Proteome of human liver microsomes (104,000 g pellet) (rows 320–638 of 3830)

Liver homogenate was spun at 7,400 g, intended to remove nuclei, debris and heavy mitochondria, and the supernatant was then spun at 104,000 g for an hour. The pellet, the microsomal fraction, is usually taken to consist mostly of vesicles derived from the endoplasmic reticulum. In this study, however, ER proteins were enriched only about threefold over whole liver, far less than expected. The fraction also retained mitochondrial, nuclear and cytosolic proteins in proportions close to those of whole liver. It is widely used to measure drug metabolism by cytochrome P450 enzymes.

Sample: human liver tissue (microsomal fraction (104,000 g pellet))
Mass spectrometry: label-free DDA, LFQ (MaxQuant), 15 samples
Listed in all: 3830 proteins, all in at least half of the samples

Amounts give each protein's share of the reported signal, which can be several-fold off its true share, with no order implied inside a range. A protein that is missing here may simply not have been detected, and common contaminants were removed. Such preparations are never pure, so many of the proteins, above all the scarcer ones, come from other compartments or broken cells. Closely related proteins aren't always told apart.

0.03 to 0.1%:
gene	accession	name	annotated in
ABAT	P80404	4-aminobutyrate aminotransferase, mitochondrial	mitochondrion
ABCA6	Q8N139	ATP-binding cassette sub-family A member 6	Golgi
ABCC6	A0A0G2JMG3	ATP-binding cassette sub-family C member 6	
ACACB	O00763	Acetyl-CoA carboxylase 2	mitochondrion
ACAD11	Q709F0	Acyl-CoA dehydrogenase family member 11	peroxisome and mitochondrion
ACADSB	P45954	Short/branched chain specific acyl-CoA dehydrogenase, mitochondrial	mitochondrion
ACO1	P21399	Cytoplasmic aconitate hydratase	cytoplasm and cytosol
ACOX1	Q15067	Peroxisomal acyl-coenzyme A oxidase 1	peroxisome
ACOX2	Q99424	Peroxisomal acyl-coenzyme A oxidase 2	peroxisome
ACSM2B	Q68CK6	Acyl-coenzyme A synthetase ACSM2B, mitochondrial	mitochondrion
ACTC1/ACTA1	P68032	Actin, alpha cardiac muscle 1	cytoplasm and cytoskeleton
ACTN4	O43707	Alpha-actinin-4	nucleus and cytoplasm
ACY1	Q03154	Aminoacylase-1	cytoplasm
ADH1A	P07327	Alcohol dehydrogenase 1A	cytoplasm
AGMAT	Q9BSE5	Guanidino acid hydrolase, mitochondrial	mitochondrion
AHNAK	Q09666	Neuroblast differentiation-associated protein AHNAK	nucleus
AKR1A1	P14550	Aldo-keto reductase family 1 member A1	cytoplasm and cytosol
ALDH7A1	P49419	Alpha-aminoadipic semialdehyde dehydrogenase	cytoplasm and cytosol
ALDH8A1	Q9H2A2	2-aminomuconic semialdehyde dehydrogenase	cytoplasm
ALDOA	P04075	Fructose-bisphosphate aldolase A	cytoplasm and myofibril
ANK1	P16157	Ankyrin-1	cytoplasm and cytoskeleton
ANXA5	P08758	Annexin A5	
AOC3	Q16853	Amine oxidase [copper-containing] 3	cell membrane
AP1B1	Q10567	AP-1 complex subunit beta-1	Golgi and cytoplasmic vesicle
AP1G1	O43747	AP-1 complex subunit gamma-1	Golgi and cytoplasmic vesicle
AP2A2	O94973	AP-2 complex subunit alpha-2	cell membrane and membrane
AP2M1	Q96CW1	AP-2 complex subunit mu	cell membrane and membrane
APCS	P02743	Serum amyloid P-component	secreted
APOC1	P02654	Apolipoprotein C-I	secreted
APOC3	P02656	Apolipoprotein C-III	secreted
ASGR2	P07307	Asialoglycoprotein receptor 2	membrane
ASL	P04424	Argininosuccinate lyase	
ASPH	Q12797	Aspartyl/asparaginyl beta-hydroxylase	endoplasmic reticulum and sarcoplasmic reticulum membrane
ATL3	Q6DD88	Atlastin-3	endoplasmic reticulum
ATP1B1	P05026	Sodium/potassium-transporting ATPase subunit beta-1	cell membrane and apical cell membrane
ATP5MG	O75964	ATP synthase F(0) complex subunit g, mitochondrial	mitochondrion
B4DLN1	B4DLN1	Mitochondrial dicarboxylate carrier	
BLVRB	P30043	Flavin reductase (NADPH)	cytoplasm
C4BPA	P04003	C4b-binding protein alpha chain	secreted
CA1	P00915	Carbonic anhydrase 1	cytoplasm
CA2	P00918	Carbonic anhydrase 2	cytoplasm and cell membrane
CALU	O43852	Calumenin	endoplasmic reticulum and Golgi
CCDC47	Q96A33	PAT complex subunit CCDC47	endoplasmic reticulum and rough endoplasmic reticulum membrane
CCT2	P78371	T-complex protein 1 subunit beta	cytoplasm
CCT3	P49368	T-complex protein 1 subunit gamma	cytoplasm
CCT4	P50991	T-complex protein 1 subunit delta	cytoplasm and melanosome
CCT5	P48643	T-complex protein 1 subunit epsilon	cytoplasm and cytoskeleton
CCT6A	P40227	T-complex protein 1 subunit zeta	cytoplasm
CCT7	Q99832	T-complex protein 1 subunit eta	cytoplasm
CCT8	P50990	T-complex protein 1 subunit theta	cytoplasm and cytoskeleton
CERS2	Q96G23	Ceramide synthase 2	endoplasmic reticulum
CFH	P08603	Complement factor H	secreted
CISD2	Q8N5K1	CDGSH iron-sulfur domain-containing protein 2	endoplasmic reticulum and mitochondrion
CLPTM1	O96005	Putative lipid scramblase CLPTM1	membrane
CLTB	P09497	Clathrin light chain B	cytoplasmic vesicle membrane and membrane
CLU	P10909	Clusterin	secreted and cytoplasm
CNDP2	Q96KP4	Cytosolic non-specific dipeptidase	cytoplasm
COL18A1	P39060	Collagen alpha-1(XVIII) chain	secreted and extracellular space
COPB1	P53618	Coatomer subunit beta	cytoplasm and Golgi
COPB2	P35606	Coatomer subunit beta'	cytoplasm and cytosol
COPG1	Q9Y678	Coatomer subunit gamma-1	cytoplasm and Golgi
COX5A	P20674	Cytochrome c oxidase subunit 5A, mitochondrial	mitochondrion
COX5B	P10606	Cytochrome c oxidase subunit 5B, mitochondrial	mitochondrion
COX6C	P09669	Cytochrome c oxidase subunit 6C	mitochondrion
CP	P00450	Ceruloplasmin	secreted
CPT2	P23786	Carnitine O-palmitoyltransferase 2, mitochondrial	mitochondrion
CRAT	P43155	Carnitine O-acetyltransferase	endoplasmic reticulum and peroxisome
CRYZ	Q08257	Quinone oxidoreductase	cytoplasm
CYB5R1	Q9UHQ9	NADH-cytochrome b5 reductase 1	membrane
CYCS	P99999	Cytochrome c	mitochondrion
CYP2B6	P20813	Cytochrome P450 2B6	endoplasmic reticulum and microsome membrane
CYP51A1	Q16850	Lanosterol 14-alpha demethylase	endoplasmic reticulum and microsome membrane
DAD1	P61803	Dolichyl-diphosphooligosaccharide--protein glycosyltransferase subunit DAD1	endoplasmic reticulum
DBT	P11182	Lipoamide acyltransferase component of branched-chain alpha-keto acid dehydrogenase complex, mitochondrial	mitochondrion
DDX1	Q92499	ATP-dependent RNA helicase DDX1	nucleus and cytoplasm
DHCR7	Q9UBM7	7-dehydrocholesterol reductase	endoplasmic reticulum
DHRS7	Q9Y394	Dehydrogenase/reductase SDR family member 7	endoplasmic reticulum
DLD	P09622	Dihydrolipoyl dehydrogenase, mitochondrial	mitochondrion and nucleus
DLST	P36957	Dihydrolipoyllysine-residue succinyltransferase component of 2-oxoglutarate dehydrogenase complex, mitochondrial	mitochondrion and nucleus
DPYS	Q14117	Dihydropyrimidinase	
EEF1G	P26641	Elongation factor 1-gamma	
EIF3B	P55884	Eukaryotic translation initiation factor 3 subunit B	cytoplasm and stress granule
EIF3C/EIF3CL	Q99613	Eukaryotic translation initiation factor 3 subunit C	cytoplasm
EIF3E	P60228	Eukaryotic translation initiation factor 3 subunit E	cytoplasm and nucleus
EIF3L	Q9Y262	Eukaryotic translation initiation factor 3 subunit L	cytoplasm
EIF4A2	Q14240	Eukaryotic initiation factor 4A-II	
EPRS1	P07814	Bifunctional glutamate/proline--tRNA ligase	cytoplasm and cytosol
ERAP1	Q9NZ08	Endoplasmic reticulum aminopeptidase 1	endoplasmic reticulum
ERGIC1	Q969X5	Endoplasmic reticulum-Golgi intermediate compartment protein 1	endoplasmic reticulum and Golgi
ERLIN1	O75477	Erlin-1	endoplasmic reticulum
ERO1A	Q96HE7	ERO1-like protein alpha	endoplasmic reticulum and Golgi
ESYT1	Q9BSJ8	Extended synaptotagmin-1	endoplasmic reticulum and cell membrane
ETFA	P13804	Electron transfer flavoprotein subunit alpha, mitochondrial	mitochondrion
ETFB	P38117	Electron transfer flavoprotein subunit beta	mitochondrion
FAU	P62861	Ubiquitin-like FUBI-ribosomal protein eS30 fusion protein	cytoplasm and nucleus
FKBP3	Q00688	Peptidyl-prolyl cis-trans isomerase FKBP3	nucleus
FLNB	O75369	Filamin-B	cytoplasm and cell cortex
GC	P02774	Vitamin D-binding protein	secreted
GCN1	Q92616	Stalled ribosome sensor GCN1	cytoplasm
GDI2	P50395	Rab GDP dissociation inhibitor beta	cytoplasm and membrane
GGCX	P38435	Vitamin K-dependent gamma-carboxylase	endoplasmic reticulum
GGT5	P36269	Glutathione hydrolase 5 proenzyme	membrane
GLDC	P23378	Glycine dehydrogenase (decarboxylating), mitochondrial	mitochondrion
GNB1	P62873	Guanine nucleotide-binding protein G(I)/G(S)/G(T) subunit beta-1	
GOT1	P17174	Aspartate aminotransferase, cytoplasmic	cytoplasm
GPI	P06744	Glucose-6-phosphate isomerase	cytoplasm and secreted
GRHPR	Q9UBQ7	Glyoxylate reductase/hydroxypyruvate reductase	
GSTO1	P78417	Glutathione S-transferase omega-1	cytoplasm and cytosol
GUSB	P08236	Beta-glucuronidase	lysosome
GYG2	O15488	Glycogenin-2	cytoplasm and nucleus
H2AC20/H2AC18/H2AC7	Q16777	Histone H2A type 2-C	nucleus and chromosome
H3-3A	P84243	Histone H3.3	nucleus and chromosome
H4C1	P62805	Histone H4	nucleus and chromosome
HAGH	Q16775	Hydroxyacylglutathione hydrolase, mitochondrial	mitochondrion and cytoplasm
HAO1	Q9UJM8	2-Hydroxyacid oxidase 1	peroxisome
HGD	Q93099	Homogentisate 1,2-dioxygenase	
HLA-A	P04439	HLA class I histocompatibility antigen, A alpha chain	cell membrane and endoplasmic reticulum
HNRNPA2B1	P22626	Heterogeneous nuclear ribonucleoproteins A2/B1	nucleus and nucleoplasm
HNRNPK	P61978	Heterogeneous nuclear ribonucleoprotein K	cytoplasm and nucleus
HNRNPM	P52272	Heterogeneous nuclear ribonucleoprotein M	nucleus and nucleolus
HSP90AB1	P08238	Heat shock protein HSP 90-beta	cytoplasm and melanosome
HSPA1B/HSPA1A	P0DMV9	Heat shock 70 kDa protein 1B	cytoplasm and cytoskeleton
HSPE1	P61604	10 kDa heat shock protein, mitochondrial	mitochondrion
IDH2	P48735	Isocitrate dehydrogenase [NADP], mitochondrial	mitochondrion
IGHA1	P01876	Immunoglobulin heavy constant alpha 1	secreted and cell membrane
IGHM	A0A087X2C0		
IGKV3-11	A0A087WZW8		
IGLC2/IGLC3/IGLC6	P0DOY2	Immunoglobulin lambda constant 2	secreted and cell membrane
IGLL5	A0A087WYR4		
ITGA1	P56199	Integrin alpha-1	membrane
ITPR2	Q14571	Inositol 1,4,5-trisphosphate-gated calcium channel ITPR2	endoplasmic reticulum and cytoplasmic vesicle
KNG1	P01042	Kininogen-1	secreted and extracellular space
KRT18	P05783	Keratin, type I cytoskeletal 18	nucleus and cytoplasm
KTN1	Q86UP2	Kinectin	endoplasmic reticulum
LAP3	P28838	Cytosol aminopeptidase	cytoplasm
LPCAT3	Q6P1A2	Lysophospholipid acyltransferase 5	endoplasmic reticulum
LRRC59	Q96AG4	Leucine-rich repeat-containing protein 59	microsome membrane and endoplasmic reticulum
LTF	P02788	Lactotransferrin	secreted and cytoplasmic granule
MAT1A	Q00266	S-adenosylmethionine synthase isoform type-1	
MBL2	P11226	Mannose-binding protein C	secreted
MCCC2	Q9HCC0	Methylcrotonoyl-CoA carboxylase beta chain, mitochondrial	mitochondrion
MDH2	P40926	Malate dehydrogenase, mitochondrial	mitochondrion
MGST1	P10620	Microsomal glutathione S-transferase 1	endoplasmic reticulum and mitochondrion
MIA2	Q96PC5	Melanoma inhibitory activity protein 2	endoplasmic reticulum
MIA3	Q5JRA6	Transport and Golgi organization protein 1 homolog	endoplasmic reticulum
MMUT	P22033	Methylmalonyl-CoA mutase, mitochondrial	mitochondrion and cytoplasm
MOV10	Q9HCE1	Helicase MOV-10	cytoplasm and p-body
MPC2	O95563	Mitochondrial pyruvate carrier 2	mitochondrion
MPO	P05164	Myeloperoxidase	lysosome
MRC1	P22897	Macrophage mannose receptor 1	endosome membrane and cell membrane
MTDH	Q86UE4	Protein LYRIC	endoplasmic reticulum and nucleus
MYDGF	Q969H8	Myeloid-derived growth factor	secreted and endoplasmic reticulum
MYO1B	O43795	Unconventional myosin-Ib	
NAPA	P54920	Alpha-soluble NSF attachment protein	cell membrane
NCL	P19338	Nucleolin	nucleus and nucleolus
NDUFA4	O00483	Cytochrome c oxidase subunit NDUFA4	mitochondrion
NDUFA9	Q16795	NADH dehydrogenase [ubiquinone] 1 alpha subcomplex subunit 9, mitochondrial	mitochondrion
NOMO2/NOMO3	Q5JPE7	BOS complex subunit NOMO2	endoplasmic reticulum
NPM1	P06748	Nucleophosmin	nucleus and nucleolus
NSDHL	Q15738	Sterol-4-alpha-carboxylate 3-dehydrogenase, decarboxylating	endoplasmic reticulum and lipid droplet
NSF	P46459	Vesicle-fusing ATPase	cytoplasm
NUCB1	Q02818	Nucleobindin-1	Golgi and cytoplasm
OGDH	Q02218	2-oxoglutarate dehydrogenase complex component E1	mitochondrion and nucleus
ORM1	P02763	Alpha-1-acid glycoprotein 1	secreted
PA2G4	Q9UQ80	Proliferation-associated protein 2G4	cytoplasm and nucleus
PABPC1/PABPC3	P11940	Polyadenylate-binding protein 1	cytoplasm and stress granule
PAH	P00439	Phenylalanine-4-hydroxylase	
PAPSS2	O95340	Bifunctional 3'-phosphoadenosine 5'-phosphosulfate synthase 2	
PDHA1	P08559	Pyruvate dehydrogenase E1 component subunit alpha, somatic form, mitochondrial	mitochondrion
PFN1	P07737	Profilin-1	cytoplasm and cytoskeleton
PGK1	P00558	Phosphoglycerate kinase 1	cytoplasm and cytosol
PHGDH	O43175	D-3-phosphoglycerate dehydrogenase	
PIPOX	Q9P0Z9	Peroxisomal sarcosine oxidase	peroxisome
PKLR	P30613	Pyruvate kinase PKLR	
PLG	P00747	Plasminogen	secreted
PRDX2	P32119	Peroxiredoxin-2	cytoplasm
PRDX3	P30048	Thioredoxin-dependent peroxide reductase, mitochondrial	mitochondrion and cytoplasm
PRPS1	P60891	Ribose-phosphate pyrophosphokinase 1	
PSAP	P07602	Prosaposin	lysosome and secreted
PSMA2	P25787	Proteasome subunit alpha type-2	cytoplasm and nucleus
PSMA3	P25788	Proteasome subunit alpha type-3	cytoplasm and nucleus
PSMA6	P60900	Proteasome subunit alpha type-6	cytoplasm and nucleus
PSMB1	P20618	Proteasome subunit beta type-1	cytoplasm and nucleus
PSMD1	Q99460	26S proteasome non-ATPase regulatory subunit 1	
PSMD11	O00231	26S proteasome non-ATPase regulatory subunit 11	nucleus and cytoplasm
PSMD2	Q13200	26S proteasome non-ATPase regulatory subunit 2	
PSMD3	O43242	26S proteasome non-ATPase regulatory subunit 3	
PSME1	Q06323	Proteasome activator complex subunit 1	
PXMP2	Q9NR77	Peroxisomal membrane protein 2	peroxisome
PYGB	P11216	Glycogen phosphorylase, brain form	
RAB14	P61106	Ras-related protein Rab-14	recycling endosome and early endosome membrane
RAB1A	P62820	Ras-related protein Rab-1A	Golgi and endoplasmic reticulum
RAB2A	P61019	Ras-related protein Rab-2A	endoplasmic reticulum and melanosome
RAB4A	P20338	Ras-related protein Rab-4A	membrane and cytoplasm
RAB6A	P20340	Ras-related protein Rab-6A	Golgi and cytoplasmic vesicle
RAB7A	P51149	Ras-related protein Rab-7a	cytoplasmic vesicle and phagosome membrane
RAP1B/RAP1BL	P61224	Ras-related protein Rap-1b	cell membrane and cytoplasm
RBMX	P38159	RNA-binding motif protein, X chromosome	nucleus
RCN1	Q15293	Reticulocalbin-1	endoplasmic reticulum
RDH11	Q8TC12	Retinol dehydrogenase 11	endoplasmic reticulum
RER1	O15258	Protein RER1	Golgi
RETSAT	Q6NUM9	All-trans-retinol 13,14-reductase	endoplasmic reticulum
RIDA	P52758	2-iminobutanoate/2-iminopropanoate deaminase	cytoplasm and nucleus
RPL10A	P62906	Large ribosomal subunit protein uL1	cytoplasm
RPL23	P62829	Large ribosomal subunit protein uL14	cytoplasm
RPL27	P61353	Large ribosomal subunit protein eL27	cytoplasm and cytosol
RPL27A	P46776	Large ribosomal subunit protein uL15	cytoplasm
RPL29	P47914	Large ribosomal subunit protein eL29	cytoplasm
RPL31	P62899	Large ribosomal subunit protein eL31	cytoplasm
RPL32	P62910	Large ribosomal subunit protein eL32	cytoplasm
RPL34	P49207	Large ribosomal subunit protein eL34	cytoplasm and cytosol
RPL35	P42766	Large ribosomal subunit protein uL29	cytoplasm
RPL36	Q9Y3U8	Large ribosomal subunit protein eL36	cytoplasm and cytosol
RPL9	P32969	Large ribosomal subunit protein uL6	cytoplasm
RPLP1	P05386	Large ribosomal subunit protein P1	
RPS10	P46783	Small ribosomal subunit protein eS10	cytoplasm and nucleus
RPS12	P25398	Small ribosomal subunit protein eS12	cytoplasm and nucleus
RPS23	P62266	Small ribosomal subunit protein uS12	cytoplasm and cytosol
RPS24	P62847	Small ribosomal subunit protein eS24	cytoplasm and nucleus
RPS25	P62851	Small ribosomal subunit protein eS25	cytoplasm
RPS26/RPS26P11	P62854	Small ribosomal subunit protein eS26	cytoplasm and cytosol
RPS28	P62857	Small ribosomal subunit protein eS28	cytoplasm and cytosol
S100A8	P05109	Protein S100-A8	secreted and cytoplasm
S100A9	P06702	Protein S100-A9	secreted and cytoplasm
SACM1L	Q9NTJ5	Phosphatidylinositol-3-phosphatase SAC1	endoplasmic reticulum and Golgi
SCARB2	Q14108	Lysosome membrane protein 2	lysosome
SCP2	P22307	Sterol carrier protein 2	peroxisome and cytoplasm
SEC14L2	O76054	SEC14-like protein 2	cytoplasm and nucleus
SEC22B	O75396	Vesicle-trafficking protein SEC22b	endoplasmic reticulum and Golgi
SEC31A	O94979	Protein transport protein Sec31A	cytoplasm and cytoplasmic vesicle
SEC61B	P60468	Protein transport protein Sec61 subunit beta	endoplasmic reticulum
SEC63	Q9UGP8	Translocation protein SEC63 homolog	endoplasmic reticulum
SELENBP1	Q13228	Methanethiol oxidase	nucleus and cytoplasm
SERBP1	Q8NC51	SERPINE1 mRNA-binding protein 1	cytoplasm and nucleus
SERPING1	P05155	Plasma protease C1 inhibitor	secreted
SHMT2	P34897	Serine hydroxymethyltransferase, mitochondrial	mitochondrion and cytoplasm
SIGMAR1	Q99720	Sigma non-opioid intracellular receptor 1	nucleus and cytoplasmic vesicle
SLC25A11	Q02978	Mitochondrial 2-oxoglutarate/malate carrier protein	mitochondrion
SLC25A5	P05141	ADP/ATP translocase 2	mitochondrion and membrane
SLC37A4	O43826	Glucose-6-phosphate exchanger SLC37A4	endoplasmic reticulum
SLCO1B1	Q9Y6L6	Solute carrier organic anion transporter family member 1B1	basolateral cell membrane and basal cell membrane
SPCS2	Q15005	Signal peptidase complex subunit 2	endoplasmic reticulum
SPTAN1	Q13813	Spectrin alpha chain, non-erythrocytic 1	cytoplasm and cytoskeleton
SPTBN1	Q01082	Spectrin beta chain, non-erythrocytic 1	cytoplasm and cytoskeleton
SQOR	Q9Y6N5	Sulfide:quinone oxidoreductase, mitochondrial	mitochondrion
SRPRA	P08240	Signal recognition particle receptor subunit alpha	endoplasmic reticulum
SRPRB	Q9Y5M8	Signal recognition particle receptor subunit beta	endoplasmic reticulum
SSR1	P43307	Translocon-associated protein subunit alpha	endoplasmic reticulum
STEAP3	Q658P3	Metalloreductase STEAP3	endosome membrane
STT3B	Q8TCJ2	Dolichyl-diphosphooligosaccharide--protein glycosyltransferase subunit STT3B	endoplasmic reticulum
SURF4	O15260	Surfeit locus protein 4	endoplasmic reticulum and Golgi
TCP1	P17987	T-complex protein 1 subunit alpha	cytoplasm and cytosol
TFR2	Q9UP52	Transferrin receptor protein 2	cell membrane and cytoplasm
THEM6	Q8WUY1	Protein THEM6	secreted
TKT	P29401	Transketolase	
TMED2	Q15363	Transmembrane emp24 domain-containing protein 2	cytoplasmic vesicle membrane and cytoplasmic vesicle
TMED7/TICAM2	Q9Y3B3	Transmembrane emp24 domain-containing protein 7	endoplasmic reticulum and Golgi
TMEM109	Q9BVC6	Voltage-gated monoatomic cation channel TMEM109	nucleus and endoplasmic reticulum
TOMM70	O94826	Mitochondrial import receptor subunit TOM70	mitochondrion
TST	Q16762	Thiosulfate sulfurtransferase	mitochondrion
TUFM	P49411	Elongation factor Tu, mitochondrial	mitochondrion
UFL1	O94874	E3 UFM1-protein ligase 1	endoplasmic reticulum and cytoplasm
UGDH	O60701	UDP-glucose 6-dehydrogenase	
UGT1A9/UGT1A8/UGT1A10	O60656	UDP-glucuronosyltransferase 1A9	endoplasmic reticulum
UPB1	Q9UBR1	Beta-ureidopropionase	cytoplasm
UQCRB	P14927	Cytochrome b-c1 complex subunit 7	mitochondrion
UQCRFS1/UQCRFS1P1	P47985	Cytochrome b-c1 complex subunit Rieske, mitochondrial	mitochondrion
VAPA	Q9P0L0	Vesicle-associated membrane protein-associated protein A	endoplasmic reticulum and cell membrane
VAPB	O95292	Vesicle-associated membrane protein-associated protein B/C	endoplasmic reticulum
VAT1	Q99536	Synaptic vesicle membrane protein VAT-1 homolog	cytoplasm and mitochondrion
VDAC2	P45880	Non-selective voltage-gated ion channel VDAC2	mitochondrion and membrane
VDAC3	Q9Y277	Non-selective voltage-gated ion channel VDAC3	mitochondrion and membrane
VPS35	Q96QK1	Vacuolar protein sorting-associated protein 35	cytoplasm and membrane
XDH	P47989	Xanthine dehydrogenase/oxidase	cytoplasm and peroxisome
YWHAE	P62258	14-3-3 protein epsilon	nucleus and cytoplasm

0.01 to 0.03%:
gene	accession	name	annotated in
APOH	P02749	Beta-2-glycoprotein 1	secreted
APOL2	J3KQL8	Apolipoprotein L2	
ARF1/ARF3	P84077	ADP-ribosylation factor 1	Golgi and synapse
CAND1	Q86VP6	Cullin-associated NEDD8-dissociated protein 1	cytoplasm and nucleus
CLINT1	Q14677	Clathrin interactor 1	cytoplasm and perinuclear region
CLTA	P09496	Clathrin light chain A	cytoplasmic vesicle membrane and membrane
CMBL	Q96DG6	Carboxymethylenebutenolidase homolog	cytoplasm and cytosol
COX6B1	P14854	Cytochrome c oxidase subunit 6B1	mitochondrion
CYB5B	O43169	Cytochrome b5 type B	mitochondrion
CYC1	P08574	Cytochrome c1, heme protein, mitochondrial	mitochondrion
DARS1	P14868	Aspartate--tRNA ligase, cytoplasmic	cytoplasm and cytosol
DHTKD1	Q96HY7	2-oxoadipate dehydrogenase complex component E1	mitochondrion
DLAT	P10515	Dihydrolipoyllysine-residue acetyltransferase component of pyruvate dehydrogenase complex, mitochondrial	mitochondrion
DNAJB11	Q9UBS4	DnaJ homolog subfamily B member 11	endoplasmic reticulum
FAH	P16930	Fumarylacetoacetase	
FH	P07954	Fumarate hydratase, mitochondrial	mitochondrion and cytoplasm
GMPPA	Q96IJ6	Mannose-1-phosphate guanylyltransferase regulatory subunit alpha	cytoplasm
GSTK1	Q9Y2Q3	Glutathione S-transferase kappa 1	peroxisome
H2BC14/H2BC15/H2BC9/…	Q99879	Histone H2B type 1-M	nucleus and chromosome
KHK	P50053	Ketohexokinase	
KRT8	P05787	Keratin, type II cytoskeletal 8	cytoplasm and nucleus
LRPAP1	P30533	Alpha-2-macroglobulin receptor-associated protein	rough endoplasmic reticulum lumen and endoplasmic reticulum
NDUFV1	P49821	NADH dehydrogenase [ubiquinone] flavoprotein 1, mitochondrial	mitochondrion
PECR	Q9BY49	Peroxisomal trans-2-enoyl-CoA reductase	peroxisome
PON2	Q15165	Serum paraoxonase/arylesterase 2	membrane
PSMA5	P28066	Proteasome subunit alpha type-5	cytoplasm and nucleus
PSMC6	P62333	26S proteasome regulatory subunit 10B	cytoplasm and nucleus
PSME2	Q9UL46	Proteasome activator complex subunit 2	
PTGR1	Q14914	Prostaglandin reductase 1	cytoplasm
QARS1	P47897	Glutamine--tRNA ligase	cytoplasm and cytosol
RAD23B	P54727	UV excision repair protein RAD23 homolog B	nucleus and cytoplasm
RARS1	P54136	Arginine--tRNA ligase, cytoplasmic	cytoplasm and cytosol
RDX	P35241	Radixin	cell membrane and cytoplasm
RPL22	P35268	Large ribosomal subunit protein eL22	cytoplasm
RPS15	P62841	Small ribosomal subunit protein uS19	cytoplasm
RTCB	Q9Y3I0	RNA-splicing ligase RtcB homolog	nucleus and cytoplasm
SEC24C	P53992	Protein transport protein Sec24C	cytoplasmic vesicle and copii-coated vesicle membrane
SERPINA3	P01011	Alpha-1-antichymotrypsin	secreted
SLC25A15	Q9Y619	Mitochondrial ornithine transporter 1	mitochondrion
STIM1	Q13586	Stromal interaction molecule 1	cell membrane and endoplasmic reticulum
SULT1A1	P50225	Sulfotransferase 1A1	cytoplasm
TMPRSS6	Q8IU80	Transmembrane protease serine 6	cell membrane
VARS1	P26640	Valine--tRNA ligase	
YWHAZ	P63104	14-3-3 protein zeta/delta	cytoplasm and melanosome